## PI 18:1_18:1

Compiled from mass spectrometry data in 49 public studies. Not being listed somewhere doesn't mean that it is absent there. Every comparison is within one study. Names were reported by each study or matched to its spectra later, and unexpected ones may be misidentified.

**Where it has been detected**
blood plasma (Homo sapiens)  4 studies
liver (Mus musculus)  4 studies
brain (Mus musculus)  3 studies
HEK293 cells (Homo sapiens)  2 studies
MDA-MB-231 cells (Homo sapiens)  2 studies
left ventricle (Homo sapiens)  2 studies
iPSC-derived microglia (Homo sapiens)  2 studies
Hep3B cells (Homo sapiens)  2 studies
ear skin (Mus musculus)  2 studies
white adipose tissue (Mus musculus)  2 studies
1771 cells (Canis lupus familiaris)  1 study
Abram cells (Canis lupus familiaris)  1 study
Angus cells (Canis lupus familiaris)  1 study
Bliley cells (Canis lupus familiaris)  1 study
C2 cells (Canis lupus familiaris)  1 study
CML10C2 cells (Canis lupus familiaris)  1 study
CML6M cells (Canis lupus familiaris)  1 study
CMT12 cells (Canis lupus familiaris)  1 study
CMT27 cells (Canis lupus familiaris)  1 study
CTAC cells (Canis lupus familiaris)  1 study
Cindy-HSA cells (Canis lupus familiaris)  1 study
D17 cells (Canis lupus familiaris)  1 study
DH82 cells (Canis lupus familiaris)  1 study
Den-HSA cells (Canis lupus familiaris)  1 study
Gracie cells (Canis lupus familiaris)  1 study
HMPOS cells (Canis lupus familiaris)  1 study
Jones cells (Canis lupus familiaris)  1 study
Kinsey cells (Canis lupus familiaris)  1 study
McKinley cells (Canis lupus familiaris)  1 study
Moresco cells (Canis lupus familiaris)  1 study
Nike cells (Canis lupus familiaris)  1 study
OS24 cells (Canis lupus familiaris)  1 study
OSA8 cells (Canis lupus familiaris)  1 study
PARKS cells (Canis lupus familiaris)  1 study
SB cells (Canis lupus familiaris)  1 study
STSA-1 cells (Canis lupus familiaris)  1 study
Tyler1 cells (Canis lupus familiaris)  1 study
Tyler2 cells (Canis lupus familiaris)  1 study
Yamane cells (Canis lupus familiaris)  1 study
skeletal muscle (Danio rerio)  1 study
K562 cells (Homo sapiens)  1 study
tongue (Homo sapiens)  1 study
subcutaneous adipose tissue (Homo sapiens)  1 study
visceral adipose tissue (Homo sapiens)  1 study
fallopian tube epithelial cells (Homo sapiens)  1 study
ovarian cancer cells (Homo sapiens)  1 study
A375 cells (Homo sapiens)  1 study
A549 cells (Homo sapiens)  1 study
A549 cells (Homo sapiens with Rickettsia parkeri)  1 study
feces (Homo sapiens)  1 study
HCT116 spheroids (Homo sapiens)  1 study
HT-29 spheroids (Homo sapiens)  1 study
aortic valve (Homo sapiens)  1 study
U2OS cells (Homo sapiens)  1 study
MIA PaCa-2 cells (Homo sapiens)  1 study
HAP1 cells (Homo sapiens)  1 study
RCC4 cells (Homo sapiens)  1 study
dorsolateral prefrontal cortex (Homo sapiens)  1 study
adipocyte spheroids (Homo sapiens)  1 study
glioblastoma stem cells (Homo sapiens)  1 study
microglia (Homo sapiens)  1 study
white adipose tissue (Homo sapiens)  1 study
C2C12 cells (Mus musculus)  1 study
eye (Mus musculus)  1 study
NIH-3T3 cells (Mus musculus)  1 study
skeletal muscle (Mus musculus)  1 study
skin (Mus musculus)  1 study
cultured kidney cells (Mus musculus)  1 study
blood plasma (Mus musculus)  1 study
KPC cells (Mus musculus)  1 study
CD8+ T cells (Mus musculus)  1 study
microglia (Mus musculus)  1 study
bone marrow-derived macrophages (Mus musculus)  1 study
cortex (Mus musculus)  1 study
spleen (Myotis lucifugus)  1 study
spleen (Myotis lucifugus with Pseudogymnoascus destructans)  1 study
blood serum (Rattus norvegicus)  1 study
lung (Rattus norvegicus)  1 study
blood plasma (Rattus norvegicus)  1 study
optic tectum (Xenopus laevis)  1 study

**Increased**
lauric acid-rich diet vs normal chow, both with vehicle [plasma of female mice with experimental autoimmune encephalomyelitis]: 4-fold (n=9)
LPS plus IFNγ vs untreated [bone marrow-derived macrophages from mice]: 1.8-fold (n=4)
Fads2 knockout vs wild type [brain of 8-10 week old male C57BL/6J mice]: 2-fold (n=3)
Fads2 knockout vs wild type [ear skin of 8-10 week old male C57BL/6J mice]: 2.2-fold (n=3)
Spade vs wild type at 10 weeks [ear skin of mice at 10 weeks of age]: 1.6-fold (n=3)
Fads2 knockout vs wild type [eye of 8-10 week old male C57BL/6J mice]: 2.1-fold (n=3)
CMPD1 (25 µM, 14 days) persister cells vs untreated parent cells [human RKI1 patient-derived glioblastoma stem cells]: 2.5-fold (n=3)
cerulenin (IC50, 48 h) vs control [human HCT 116 colorectal cancer spheroids]: 2.7-fold (n=5)
oleic acid (24 h) vs basal medium, in wild-type PNPLA3 cells [human Hep3B cells expressing wild-type PNPLA3]: 2.6-fold (n=12)
oleic acid (24 h) vs basal medium, in PNPLA3(I148M) cells [human Hep3B cells expressing PNPLA3(I148M)]: 3.2-fold (n=12)
chronic 10% CCl4 vs olive oil control [liver of adult male mice]: 3.4-fold (n=6)
acute 1% CCl4 vs olive oil control [liver of adult male mice]: 2-fold (n=6)
acute 5% CCl4 vs olive oil control [liver of adult male mice]: 1.9-fold (n=6)
TNFα (6 h) vs DMSO vehicle [mouse NIH-3T3 fibroblasts]: 1.7-fold (n=3)
valinomycin (6 h) vs DMSO vehicle [mouse NIH-3T3 fibroblasts]: 1.7-fold (n=3)
thapsigargin (6 h) vs DMSO vehicle [mouse NIH-3T3 fibroblasts]: 3-fold (n=3)
Fads2 knockout vs wild type [white adipose tissue of 8-10 week old male C57BL/6J mice]: 3.1-fold (n=3)

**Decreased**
vemurafenib-resistant vs parental [human A375 melanoma cells]: 2.2-fold (n=4)
GBA1 knockout vs wild type [human iPSC-derived microglia-like cells (iMG)]: 2.4-fold (n=3)
1000 nM methotrexate (24 h) vs vehicle [human K562 cells]: 1.8-fold (n=10)
Scd1-defective (Scd1 ab-2J) vs wild type [liver of 6-week-old male C57BL/6J mice]: 17-fold (n=5)
radioresistant vs parental cells [human MDA-MB-231 breast cancer cells]: 1.6-fold (n=5)
serum-free medium (24 h) vs DMSO vehicle in serum-containing medium [mouse NIH-3T3 fibroblasts]: 2.4-fold (n=3)
staurosporine (24 h) vs DMSO vehicle [mouse NIH-3T3 fibroblasts]: 2.2-fold (n=3)
cycloheximide (24 h) vs DMSO vehicle [mouse NIH-3T3 fibroblasts]: 2.3-fold (n=3)
serum-free medium (48 h) vs DMSO vehicle in serum-containing medium [mouse NIH-3T3 fibroblasts]: 4.4-fold (n=3); this study has 4 more such comparisons
Scd1-defective (Scd1 ab-2J) vs wild type [hind leg skeletal muscle of 6-week-old male C57BL/6J mice]: 2.4-fold (n=5)
Scd1-defective (Scd1 ab-2J) vs wild type [skin of 6-week-old male C57BL/6J mice]: 3.1-fold (n=5)
dimerizer (24 h) vs untreated [human U2OS osteosarcoma cells expressing Dmr-PERK]: 1.6-fold (n=3)
Scd1-defective (Scd1 ab-2J) vs wild type [white abdominal fat of 6-week-old male C57BL/6J mice]: 8.4-fold (n=5)